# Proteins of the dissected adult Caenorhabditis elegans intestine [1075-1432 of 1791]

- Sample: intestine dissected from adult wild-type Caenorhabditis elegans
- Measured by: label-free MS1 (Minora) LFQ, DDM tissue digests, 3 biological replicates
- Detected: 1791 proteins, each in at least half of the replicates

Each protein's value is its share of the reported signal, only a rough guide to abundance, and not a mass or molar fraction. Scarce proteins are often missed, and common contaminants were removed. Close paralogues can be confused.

| Rank | Symbol | Protein | Amount (ppm) |
| --- | --- | --- | --- |
| 1075 | rhr-1 | Ammonium_transp domain-containing protein | 43 |
| 1076 | mbf-1 | HTH cro/C1-type domain-containing protein | 42 |
| 1077 | acbp-3 | Acyl-CoA-binding protein homolog 3 | 42 |
| 1078 | spcs-1 | Signal peptidase complex subunit 1 | 42 |
| 1079 | CELE_K04A8.1 | Methyltransf_11 domain-containing protein | 42 |
| 1080 | gpx-2 | Glutathione peroxidase 2 | 42 |
| 1081 | adah-1 | A_deaminase domain-containing protein | 42 |
| 1082 | dyci-1 | WD_REPEATS_REGION domain-containing protein | 41 |
| 1083 | rab-18 | Ras-related protein Rab-18 | 41 |
| 1084 | nuaf-3 | NADH dehydrogenase [ubiquinone] 1 alpha subcomplex assembly factor 3 | 41 |
| 1085 | CELE_Y75B8A.7 | U3 small nucleolar ribonucleoprotein protein MPP10 | 41 |
| 1086 | ndus-8 | Probable NADH dehydrogenase [ubiquinone] iron-sulfur protein 8, mitochondrial | 41 |
| 1087 | CELE_R07E5.7 | Uncharacterized protein | 41 |
| 1088 | acp-6 | ACid Phosphatase family | 41 |
| 1089 | C49C8.5 | Fibrinogen C-terminal domain-containing protein | 41 |
| 1090 | CELE_W03F8.4 | EKC/KEOPS complex subunit TPRKB | 41 |
| 1091 | CELE_T05E12.6 | CUB_2 domain-containing protein | 41 |
| 1092 | R102.4 | Uncharacterized protein R102.4 | 40 |
| 1093 | elo-3 | Putative fatty acid elongase 3 | 40 |
| 1094 | chpf-1 | Calcineurin-like EF-Hand Protein Family member | 40 |
| 1095 | pbs-1 | Proteasome subunit beta | 40 |
| 1096 | C39H7.4 | MARVEL domain-containing protein | 39 |
| 1097 | fubl-2 | K Homology domain-containing protein | 39 |
| 1098 | gbf-1 | Golgi-specific brefeldin A-resistance guanine nucleotide exchange factor 1 homolog | 39 |
| 1099 | C15H9.4 | Transmembrane and coiled-coil domains protein 2 | 39 |
| 1100 | ugt-31 | glucuronosyltransferase | 39 |
| 1101 | drr-1 | MARVEL domain-containing protein | 39 |
| 1102 | C18H9.6 | Uncharacterized protein C18H9.6 | 39 |
| 1103 | CELE_T13F3.6 | DUF19 domain-containing protein | 39 |
| 1104 | taco-1 | Translational Activator of Cytochrome c Oxidase | 38 |
| 1105 | CELE_Y43F4B.5 | Phosphoglucomutase-2 | 38 |
| 1106 | CELE_D2030.2 | ATP-dependent Clp protease ATP-binding subunit clpX-like, mitochondrial | 38 |
| 1107 | F49C12.11 | Translation machinery-associated protein 7 homolog | 38 |
| 1108 | F22B5.10 | Calcium load-activated calcium channel homolog | 38 |
| 1109 | baf-1 | Barrier-to-autointegration factor 1 | 38 |
| 1110 | haf-6 | HAlF transporter (PGP related) | 38 |
| 1111 | CELE_F58A6.1 | Delta(3,5)-Delta(2,4)-dienoyl-CoA isomerase, mitochondrial | 38 |
| 1112 | tag-123 | Transmembrane 9 superfamily member | 38 |
| 1113 | lys-7 | Lysozyme-like protein 7 | 38 |
| 1114 | tag-335 | Mannose-1-phosphate guanylyltransferase catalytic subunit beta | 38 |
| 1115 | nova-1 | KH domain-containing protein | 38 |
| 1116 | hecd-1 | E3 ubiquitin-protein ligase hecd-1 | 38 |
| 1117 | mrps-7 | Small ribosomal subunit protein uS7m | 38 |
| 1118 | CELE_T15B7.1 | Fibrinogen C-terminal domain-containing protein | 37 |
| 1119 | nduo-5 | NADH-ubiquinone oxidoreductase chain 5 | 37 |
| 1120 | oxy-5 | Uncharacterized protein | 37 |
| 1121 | C29H12.2 | TPT domain-containing protein | 37 |
| 1122 | CELE_F20D6.11 | Rieske domain-containing protein | 37 |
| 1123 | gsp-2 | Serine/threonine-protein phosphatase PP1-beta | 37 |
| 1124 | asah-1 | Acid ceramidase | 37 |
| 1125 | akap-1 | KH domain-containing protein akap-1 | 37 |
| 1126 | lec-5 | Galectin | 37 |
| 1127 | abtm-1 | ABC Transporter, Mitochondrial | 37 |
| 1128 | mrps-22 | Mitochondrial Ribosomal Protein, Small | 37 |
| 1129 | mrp-3 | Uncharacterized protein | 36 |
| 1130 | sid-2 | Systemic RNA interference defective protein 2 | 36 |
| 1131 | hmg-1.1 | HMG box domain-containing protein | 36 |
| 1132 | app-1 | Xaa-Pro aminopeptidase app-1 | 36 |
| 1133 | fars-2 | phenylalanine--tRNA ligase | 36 |
| 1134 | alh-3 | 10-formyltetrahydrofolate dehydrogenase | 36 |
| 1135 | spp-10 | SaPosin-like Protein family | 35 |
| 1136 | mpc-2 | Probable mitochondrial pyruvate carrier 2 | 35 |
| 1137 | coq-1 | COenzyme Q (Ubiquinone) biosynthesis | 35 |
| 1138 | zig-9 | Ig-like domain-containing protein | 35 |
| 1139 | glrx-22 | Glutaredoxin domain-containing protein | 35 |
| 1140 | cand-1 | Cullin-associated NEDD8-dissociated protein 1 | 35 |
| 1141 | mogs-1 | Mannosyl-oligosaccharide glucosidase | 35 |
| 1142 | dhs-22 | DeHydrogenases, Short chain | 35 |
| 1143 | mag-1 | Protein mago nashi homolog | 35 |
| 1144 | cest-4 | COesterase domain-containing protein | 35 |
| 1145 | dhs-2 | DeHydrogenases, Short chain | 35 |
| 1146 | kin-19 | Casein kinase I isoform alpha | 35 |
| 1147 | CELE_Y82E9BR.16 | MFS domain-containing protein | 35 |
| 1148 | let-716 | S1 motif domain-containing protein | 34 |
| 1149 | iffb-1 | Eukaryotic translation initiation factor 5B | 34 |
| 1150 | dpy-30 | Dosage compensation protein dpy-30 | 34 |
| 1151 | pfd-3 | Probable prefoldin subunit 3 | 34 |
| 1152 | CELE_Y47G6A.18 | Golgi phosphoprotein 3 homolog sauron | 34 |
| 1153 | gly-4 | Polypeptide N-acetylgalactosaminyltransferase 4 | 34 |
| 1154 | mce-1 | Mitochondrial methylmalonyl-CoA epimerase | 34 |
| 1155 | cth-2 | Putative cystathionine gamma-lyase 2 | 34 |
| 1156 | ent-2 | Equilibrative Nucleoside Transporter | 34 |
| 1157 | CELE_Y53G8AR.6 | SAP domain-containing protein | 34 |
| 1158 | hrpk-1 | Heterogeneous nuclear ribonucleoprotein K homolog | 33 |
| 1159 | CELE_T28D6.6 | OBG-type G domain-containing protein | 33 |
| 1160 | lea-1 | Plant Late Embryo Abundant (LEA) related | 33 |
| 1161 | sel-1 | S5 DRBM domain-containing protein | 33 |
| 1162 | dli-1 | Dynein light intermediate chain | 33 |
| 1163 | npp-10 | Nuclear pore complex protein Nup98-Nup96 | 33 |
| 1164 | CELE_R12C12.9 | Lysosomal cobalamin transporter | 33 |
| 1165 | W09H1.5 | Enoyl-[acyl-carrier-protein] reductase, mitochondrial | 33 |
| 1166 | CELE_W03D8.8 | BAAT/acyl-CoA thioester hydrolase protein | 33 |
| 1167 | mog-2 | Probable U2 small nuclear ribonucleoprotein A' | 33 |
| 1168 | got-1.2 | Aspartate aminotransferase, cytoplasmic | 32 |
| 1169 | Y92H12BL.1 | Threonylcarbamoyladenosine tRNA methylthiotransferase | 32 |
| 1170 | timm-23 | Translocase, Inner Mitochondrial Membrane | 32 |
| 1171 | prp-19 | Pre-mRNA-processing factor 19 | 32 |
| 1172 | plst-1 | PLaSTin (Actin bundling protein) homolog | 32 |
| 1173 | vha-4 | V-type proton ATPase 21 kDa proteolipid subunit c'' | 32 |
| 1174 | copz-1 | Probable coatomer subunit zeta | 32 |
| 1175 | C42D4.1 | DUF148 domain-containing protein | 32 |
| 1176 | CELE_ZK550.3 | Peptidase_M3 domain-containing protein | 32 |
| 1177 | ept-1 | EthanolaminePhosphoTransferase 1 homolog | 32 |
| 1178 | pfn-2 | Profilin-2 | 31 |
| 1179 | nifk-1 | RRM domain-containing protein | 31 |
| 1180 | CELE_Y73E7A.1 | HMG box domain-containing protein | 31 |
| 1181 | coq-6 | Ubiquinone biosynthesis monooxygenase COQ6, mitochondrial | 31 |
| 1182 | dylt-1 | DYnein Light chain (Tctex type) | 31 |
| 1183 | rho-1 | Ras-like GTP-binding protein rhoA | 31 |
| 1184 | crn-6 | Cell death-related nuclease 6 | 31 |
| 1185 | ugt-49 | UDP-glucuronosyltransferase | 31 |
| 1186 | ugt-21 | UDP-glucuronosyltransferase | 31 |
| 1187 | mrps-5 | Small ribosomal subunit protein uS5m | 31 |
| 1188 | ugt-12 | glucuronosyltransferase | 31 |
| 1189 | ech-2 | Enoyl-CoA Hydratase | 31 |
| 1190 | CELE_F56B3.11 | Mitochondrial import inner membrane translocase subunit Tim21 | 31 |
| 1191 | lonp-1 | Lon protease homolog, mitochondrial | 31 |
| 1192 | npp-16 | Nuclear pore complex protein npp-16 | 31 |
| 1193 | CELE_F53C11.1 | CUB_2 domain-containing protein | 31 |
| 1194 | coq-8 | Atypical kinase coq-8, mitochondrial | 30 |
| 1195 | CELE_Y53G8AR.9 | C3H1-type domain-containing protein | 30 |
| 1196 | stc-1 | Heat shock 70 kDa protein 13 | 30 |
| 1197 | srpa-68 | Signal recognition particle subunit SRP68 | 30 |
| 1198 | let-60 | Ras protein let-60 | 30 |
| 1199 | CELE_F48C1.6 | OCIA domain-containing protein | 30 |
| 1200 | unc-116 | Kinesin heavy chain | 30 |
| 1201 | vab-10 | GAR domain-containing protein | 30 |
| 1202 | hxk-2 | Phosphotransferase | 30 |
| 1203 | rap-1 | Ras-related protein Rap-1 | 29 |
| 1204 | smo-1 | Small ubiquitin-related modifier | 29 |
| 1205 | mrps-15 | Small ribosomal subunit protein uS15m | 29 |
| 1206 | catp-5 | Cation-transporting ATPase catp-5 | 29 |
| 1207 | CELE_F56A11.5 | MOSC domain-containing protein | 29 |
| 1208 | CELE_Y116A8C.30 | NADH dehydrogenase [ubiquinone] 1 alpha subcomplex subunit 12 | 29 |
| 1209 | CELE_T13H5.8 | Cleft lip and palate transmembrane protein 1-like protein | 29 |
| 1210 | F37F2.2 | Probable signal recognition particle 19 kDa protein | 29 |
| 1211 | CELE_ZK899.2 | Acyltransferase 3 domain-containing protein | 29 |
| 1212 | cua-1 | P-type Cu(+) transporter | 29 |
| 1213 | dct-11 | DAF-16/FOXO Controlled, germline Tumor affecting | 29 |
| 1214 | nmt-1 | Probable glycylpeptide N-tetradecanoyltransferase | 29 |
| 1215 | ctps-1 | CTP synthase | 29 |
| 1216 | F40A3.3 | Phosphatidylethanolamine-binding protein homolog F40A3.3 | 28 |
| 1217 | arx-2 | Actin-related protein 2 | 28 |
| 1218 | clec-41 | C-type LECtin | 28 |
| 1219 | CELE_F58G6.9 | Copper transport protein | 28 |
| 1220 | puf-12 | Pumilio domain-containing protein 12 | 28 |
| 1221 | thn-2 | THaumatiN family | 28 |
| 1222 | nhx-2 | Na(+)/H(+) exchanger protein 2 | 28 |
| 1223 | mrps-26 | Mitochondrial Ribosomal Protein, Small | 28 |
| 1224 | CELE_W04C9.4 | Uncharacterized protein | 27 |
| 1225 | lsm-3 | U6 snRNA-associated Sm-like protein LSm3 | 27 |
| 1226 | mek-5 | KH domain-containing protein | 27 |
| 1227 | CELE_R119.3 | DeHydrogenases, Short chain | 27 |
| 1228 | glrx-10 | Glutaredoxin-1 | 27 |
| 1229 | nbet-1 | BET1 homolog | 27 |
| 1230 | CELE_Y38E10A.24 | Complex I-B12 | 26 |
| 1231 | C24D10.6 | CHCH domain-containing protein | 26 |
| 1232 | clp-1 | Calpain clp-1 | 26 |
| 1233 | dyrb-1 | Dynein light chain roadblock | 26 |
| 1234 | hrpu-2 | Heterogeneous nuclear RibonucleoProtein U | 26 |
| 1235 | rsp-6 | Probable splicing factor, arginine/serine-rich 6 | 26 |
| 1236 | obr-1 | Oxysterol-binding protein | 26 |
| 1237 | paic-1 | Probable multifunctional protein ADE2 | 26 |
| 1238 | pabp-2 | RRM domain-containing protein | 26 |
| 1239 | mrps-23 | Small ribosomal subunit protein mS23 | 26 |
| 1240 | snr-1 | Small nuclear ribonucleoprotein Sm D3 | 26 |
| 1241 | cup-2 | Derlin-1 | 26 |
| 1242 | CELE_R31.2 | ANK_REP_REGION domain-containing protein | 25 |
| 1243 | mrp-7 | Multidrug resistance protein mrp-7 | 25 |
| 1244 | dap-3 | Mammalian cell Death Associated Protein related | 25 |
| 1245 | ima-3 | Importin subunit alpha-3 | 25 |
| 1246 | CELE_Y116A8C.27 | ATP synthase mitochondrial F1 complex assembly factor 2 | 25 |
| 1247 | hum-4 | Heavy chain, Unconventional Myosin | 24 |
| 1248 | CELE_Y54F10AL.1 | GDT1 family protein | 24 |
| 1249 | CELE_F54C9.3 | Ovule protein | 24 |
| 1250 | C25H3.9 | NADH dehydrogenase [ubiquinone] 1 beta subcomplex subunit 5, mitochondrial | 24 |
| 1251 | hum-5 | Heavy chain, Unconventional Myosin | 24 |
| 1252 | C09B8.4 | Transmembrane protein 53 | 24 |
| 1253 | CELE_Y73C8B.3 | AB hydrolase-1 domain-containing protein | 24 |
| 1254 | F14E5.2 | Golgi apparatus protein 1 homolog | 24 |
| 1255 | mrpl-9 | 39S ribosomal protein L9, mitochondrial | 24 |
| 1256 | B0035.15 | Uncharacterized protein B0035.15 | 24 |
| 1257 | dars-1 | Aspartate--tRNA ligase, cytoplasmic | 24 |
| 1258 | dhcr-24 | Delta(24)-sterol reductase homolog dhcr-24 | 24 |
| 1259 | unc-44 | AO66 ankyrin | 24 |
| 1260 | CELE_Y43F8C.7 | ER membrane protein complex subunit 10 | 23 |
| 1261 | nid-1 | NIDogen (Basement membrane protein) | 23 |
| 1262 | nspg-8 | Nematode Specific Peptide family | 23 |
| 1263 | gpdh-3 | Probable glycerol-3-phosphate dehydrogenase, mitochondrial | 23 |
| 1264 | cyp-33e2 | CYtochrome P450 family | 23 |
| 1265 | fath-1 | Fatty acid 2-hydroxylase | 23 |
| 1266 | acs-7 | Acyl-CoA synthetase 7 | 23 |
| 1267 | ugt-58 | Putative UDP-glucuronosyltransferase ugt-58 | 23 |
| 1268 | acs-1 | Fatty Acid CoA Synthetase family | 23 |
| 1269 | gst-5 | Probable glutathione S-transferase 5 | 23 |
| 1270 | 2O16 | 2O16 | 23 |
| 1271 | mrpl-28 | 39S ribosomal protein L28, mitochondrial | 23 |
| 1272 | ugt-30 | UDP-glucuronosyltransferase | 23 |
| 1273 | vps-20 | Related to yeast Vacuolar Protein Sorting factor | 23 |
| 1274 | mrps-31 | Small ribosomal subunit protein mS31 | 23 |
| 1275 | pges-2 | Prostaglandin E synthase 2 | 23 |
| 1276 | C49C3.9 | CUB_2 domain-containing protein | 23 |
| 1277 | gldi-11 | SURF6 homolog gldi-11 | 23 |
| 1278 | CELE_ZK858.6 | Transmembrane 9 superfamily member | 23 |
| 1279 | CELE_R166.2 | Cleft lip and palate transmembrane protein 1 homolog | 23 |
| 1280 | kin-3 | Casein kinase II subunit alpha | 23 |
| 1281 | pod-1 | Coronin-7 | 22 |
| 1282 | mrpl-40 | Mitochondrial Ribosomal Protein, Large | 22 |
| 1283 | drp-1 | Dynamin-1-like protein drp-1 | 22 |
| 1284 | eel-1 | HECT-type E3 ubiquitin transferase | 22 |
| 1285 | mrpl-54 | Mitochondrial Ribosomal Protein, Large | 22 |
| 1286 | CELE_T12D8.5 | Secreted protein | 22 |
| 1287 | Y57G11C.3 | Putative 6-phosphogluconolactonase | 22 |
| 1288 | abt-4 | ABC Transporter family | 22 |
| 1289 | CELE_Y46D2A.2 | CUB_2 domain-containing protein | 22 |
| 1290 | mrpl-49 | Large ribosomal subunit protein mL49 | 22 |
| 1291 | hmg-12 | High mobility group protein hmg-12 | 22 |
| 1292 | CELE_Y87G2A.2 | Acyl-coenzyme A thioesterase 8 | 22 |
| 1293 | acox-1.3 | Acyl-coenzyme A oxidase acox-1.3 | 22 |
| 1294 | CELE_W09C5.1 | Ribosome biogenesis protein NSA2 homolog | 22 |
| 1295 | stl-1 | Stomatin-like protein stl-1 | 22 |
| 1296 | F07F6.4 | Uncharacterized protein F07F6.4 | 22 |
| 1297 | fasn-1 | Carrier domain-containing protein | 22 |
| 1298 | abcf-1 | ABC transporter, class F | 22 |
| 1299 | R09H10.3 | Probable 5-hydroxyisourate hydrolase R09H10.3 | 21 |
| 1300 | CELE_ZK185.5 | ZT_dimer domain-containing protein | 21 |
| 1301 | misc-1 | Mitochondrial 2-oxoglutarate/malate carrier protein | 21 |
| 1302 | ddl-3 | Daf-16-Dependent Longevity (WT but not daf-16 lifespan increased) | 21 |
| 1303 | pars-1 | proline--tRNA ligase | 21 |
| 1304 | htz-1 | Histone H2A.V | 21 |
| 1305 | ttr-51 | TransThyretin-Related family domain | 21 |
| 1306 | cest-33 | Esterase cest-33 | 21 |
| 1307 | odr-4 | Odorant response abnormal protein 4 | 21 |
| 1308 | clec-83 | C-type lectin domain-containing protein | 21 |
| 1309 | arl-8 | ADP-ribosylation factor-like protein 8B | 21 |
| 1310 | mrpl-42 | Mitochondrial Ribosomal Protein, Large | 21 |
| 1311 | cyp-35a5 | CYtochrome P450 family | 21 |
| 1312 | mrps-30 | Mitochondrial Ribosomal Protein, Small | 21 |
| 1313 | CELE_D1054.8 | DeHydrogenases, Short chain | 20 |
| 1314 | his-24 | Histone 24 | 20 |
| 1315 | CELE_F48E8.3 | FAD_binding_2 domain-containing protein | 20 |
| 1316 | CELE_Y48C3A.3 | Failed axon connections homolog | 20 |
| 1317 | ttr-46 | Transthyretin-like protein 46 | 20 |
| 1318 | pho-8 | Intestinal acid PHOsphatase | 20 |
| 1319 | CELE_K06A9.1 | VWFA domain-containing protein | 20 |
| 1320 | kdin-1 | KAP NTPase domain-containing protein | 20 |
| 1321 | CELE_Y73B6BL.31 | TPT domain-containing protein | 20 |
| 1322 | arx-6 | Probable actin-related protein 2/3 complex subunit 4 | 20 |
| 1323 | CELE_T06D8.9 | Store-operated calcium entry-associated regulatory factor | 20 |
| 1324 | unc-43 | Calcium/calmodulin-dependent protein kinase type II | 20 |
| 1325 | snr-6 | Probable small nuclear ribonucleoprotein E | 20 |
| 1326 | gsr-1 | Glutathione reductase, mitochondrial | 20 |
| 1327 | kynu-1 | Kynureninase | 20 |
| 1328 | C37C3.2 | Eukaryotic translation initiation factor 5 | 20 |
| 1329 | egl-4 | cGMP-dependent protein kinase egl-4 | 20 |
| 1330 | cogc-6 | Conserved oligomeric Golgi complex subunit 6 | 19 |
| 1331 | gspd-1 | Glucose-6-phosphate 1-dehydrogenase | 19 |
| 1332 | CELE_K11H12.3 | Hyphal_reg_CWP domain-containing protein | 19 |
| 1333 | CELE_T10B5.3 | Utp12 domain-containing protein | 19 |
| 1334 | cest-1.2 | Carboxylic ester hydrolase | 19 |
| 1335 | ugt-50 | Putative UDP-glucuronosyltransferase ugt-50 | 19 |
| 1336 | agxt-1 | Alanine--glyoxylate aminotransferase | 19 |
| 1337 | mrpl-50 | 39S ribosomal protein L50, mitochondrial | 19 |
| 1338 | riok-2 | Serine/threonine-protein kinase RIO2 | 19 |
| 1339 | epg-3 | Ectopic P granules protein 3 | 19 |
| 1340 | cap-2 | F-actin-capping protein subunit beta | 19 |
| 1341 | rnst-2 | Ribonuclease T2 protein rnst-2 | 19 |
| 1342 | dhs-20 | DeHydrogenases, Short chain | 19 |
| 1343 | CELE_T10F2.2 | Mitochondrial ornithine transporter 1 | 19 |
| 1344 | lpd-7 | Pescadillo homolog | 19 |
| 1345 | CELE_M142.5 | AD domain-containing protein | 19 |
| 1346 | npp-12 | Nuclear Pore complex Protein | 19 |
| 1347 | imph-1 | IMP Homolog | 19 |
| 1348 | dod-24 | CUB_2 domain-containing protein | 19 |
| 1349 | eif-1 | SUI1 domain-containing protein | 19 |
| 1350 | dbn-1 | DreBriN 1/DreBriN-like (Where Drebrin is from Developmentally REgulated BRaIN protein) family homolog | 19 |
| 1351 | C26C6.9 | GOLD domain-containing protein | 19 |
| 1352 | CELE_T05E7.1 | BAAT_C domain-containing protein | 19 |
| 1353 | mrpl-46 | Nudix hydrolase domain-containing protein | 19 |
| 1354 | gpb-1 | Guanine nucleotide-binding protein subunit beta-1 | 19 |
| 1355 | CELE_F13G3.10 | HYPK_UBA domain-containing protein | 19 |
| 1356 | cyp-35d1 | Probable cytochrome P450 cyp-35D1 | 18 |
| 1357 | ife-2 | Eukaryotic translation initiation factor 4E-2 | 18 |
| 1358 | math-33 | Ubiquitin carboxyl-terminal hydrolase 7 | 18 |
| 1359 | ain-1 | ALG-1 INteracting protein | 18 |
| 1360 | stdh-1 | Putative steroid dehydrogenase 1 | 18 |
| 1361 | pgp-1 | Multidrug resistance protein pgp-1 | 18 |
| 1362 | mrpl-41 | Large ribosomal subunit protein mL41 | 18 |
| 1363 | eat-3 | Dynamin-like 120 kDa protein, mitochondrial | 18 |
| 1364 | dhs-19 | DeHydrogenases, Short chain | 18 |
| 1365 | dnj-1 | DnaJ homolog subfamily B member 1 | 18 |
| 1366 | hacd-1 | Hydroxy-Acyl-CoA Dehydrogenase | 18 |
| 1367 | cest-10 | COesterase domain-containing protein | 18 |
| 1368 | ngp-1 | Nucleolar GTP-binding protein 2 | 18 |
| 1369 | CELE_Y73F8A.27 | 2Fe-2S ferredoxin-type domain-containing protein | 18 |
| 1370 | CELE_Y48G10A.3 | Protein NDRG3 | 18 |
| 1371 | Y48A6B.9 | Enoyl-[acyl-carrier-protein] reductase, mitochondrial | 18 |
| 1372 | rsp-1 | Probable splicing factor, arginine/serine-rich 1 | 18 |
| 1373 | pps-1 | Bifunctional 3'-phosphoadenosine 5'-phosphosulfate synthase pps-1 | 18 |
| 1374 | CELE_T03F7.7 | CRAL-TRIO domain-containing protein | 17 |
| 1375 | hsp-25 | SHSP domain-containing protein | 17 |
| 1376 | R144.12 | Uncharacterized protein R144.12 | 17 |
| 1377 | ogdh-2 | Probable 2-oxoadipate dehydrogenase complex component E1 homolog | 17 |
| 1378 | sph-1 | MARVEL domain-containing protein | 17 |
| 1379 | algn-2 | Alpha-1,3/1,6-mannosyltransferase ALG2 | 17 |
| 1380 | nud-1 | CS domain-containing protein | 17 |
| 1381 | ctl-1 | Catalase-2 | 17 |
| 1382 | fahd-1 | Oxaloacetate tautomerase fahd-1, mitochondrial | 17 |
| 1383 | cdap-2 | CD2AP homolog | 17 |
| 1384 | CELE_F40G9.5 | Uncharacterized protein | 17 |
| 1385 | egl-30 | Guanine nucleotide-binding protein subunit alpha | 17 |
| 1386 | pmp-2 | Peroxisomal Membrane Protein related | 17 |
| 1387 | mpdu-1 | Mannose-P-dolichol utilization defect 1 protein homolog | 17 |
| 1388 | F33D4.4 | Putative sphingolipid delta(4)-desaturase | 16 |
| 1389 | coa-3 | Cytochrome c oxidase assembly factor 3 | 16 |
| 1390 | lmtr-5 | Late endosomal/lysosomal adaptor and MAPK and MTOR activator 5 | 16 |
| 1391 | pxmp-4 | PeroXisomal Membrane Protein homolog | 16 |
| 1392 | sly-1 | SLY1 homolog | 16 |
| 1393 | C30G12.2 | DeHydrogenases, Short chain | 16 |
| 1394 | kin-10 | Casein kinase II subunit beta | 16 |
| 1395 | CELE_Y23H5B.5 | U3 small nucleolar RNA-associated protein 15 homolog | 16 |
| 1396 | ran-3 | Regulator of chromosome condensation | 16 |
| 1397 | ZK512.2 | Probable ATP-dependent RNA helicase DDX55 homolog | 16 |
| 1398 | asp-8 | Peptidase A1 domain-containing protein | 16 |
| 1399 | mrps-9 | Small ribosomal subunit protein uS9m | 16 |
| 1400 | lnp-1 | Endoplasmic reticulum junction formation protein lunapark-1 | 16 |
| 1401 | lact-4 | Beta-lactamase domain-containing protein | 16 |
| 1402 | ceeh-2 | Epoxide hydrolase 2 | 16 |
| 1403 | CELE_F02E9.1 | Vacuolar ATPase assembly protein VMA22 | 16 |
| 1404 | rpac-40 | RPOLD domain-containing protein | 16 |
| 1405 | mff-2 | Mitochondrial fission factor | 16 |
| 1406 | hpo-29 | N-alpha-acetyltransferase 16, NatA auxiliary subunit | 16 |
| 1407 | C02D5.4 | Glutathione S-transferase omega | 16 |
| 1408 | ife-3 | Eukaryotic translation initiation factor 4E-3 | 15 |
| 1409 | mrps-34 | Mitochondrial Ribosomal Protein, Small | 15 |
| 1410 | eif-3.F | Eukaryotic translation initiation factor 3 subunit F | 15 |
| 1411 | Y39B6A.33 | Ribosome biogenesis protein NOP53 | 15 |
| 1412 | CELE_T04B8.5 | Solute carrier family 12 member 9 | 15 |
| 1413 | upb-1 | CN hydrolase domain-containing protein | 15 |
| 1414 | mboa-3 | Lysophospholipid acyltransferase | 15 |
| 1415 | dod-17 | CUB_2 domain-containing protein | 15 |
| 1416 | lpd-8 | NFU1 iron-sulfur cluster scaffold homolog, mitochondrial | 15 |
| 1417 | elb-1 | ELongin B | 15 |
| 1418 | CELE_Y54G2A.45 | Lipase_3 domain-containing protein | 15 |
| 1419 | mrpl-48 | Ribosomal_S10 domain-containing protein | 15 |
| 1420 | tba-1 | Tubulin alpha chain | 15 |
| 1421 | coq-3 | Ubiquinone biosynthesis O-methyltransferase, mitochondrial | 15 |
| 1422 | mboa-6 | Lysophospholipid acyltransferase 5 | 15 |
| 1423 | tag-131 | Neuferricin homolog | 15 |
| 1424 | stim-1 | Stromal interaction molecule 1 | 15 |
| 1425 | CELE_H06I04.3 | Putative rRNA methyltransferase | 15 |
| 1426 | CELE_ZC328.3 | VASt domain-containing protein | 15 |
| 1427 | pfd-2 | Prefoldin subunit 2 | 15 |
| 1428 | mrpl-17 | 39S ribosomal protein L17, mitochondrial | 14 |
| 1429 | C18A3.3 | Probable rRNA-processing protein EBP2 homolog | 14 |
| 1430 | gst-10 | Glutathione S-transferase P 10 | 14 |
| 1431 | let-92 | Serine/threonine-protein phosphatase 2A catalytic subunit | 14 |
| 1432 | rde-12 | DEAD-box ATP-dependent RNA helicase rde-12 | 14 |